Title: Danio rerio prkca, Protein kinase C [A0A2R8QIY5]

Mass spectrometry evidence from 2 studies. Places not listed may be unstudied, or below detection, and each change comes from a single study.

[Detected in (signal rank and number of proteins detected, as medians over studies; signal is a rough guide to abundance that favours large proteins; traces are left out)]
larval trunk [#2400 of 5700 (1 study)]
atrium [#2500 of 5300 (1 study)]
ventricle [#3000 of 5000 (1 study)]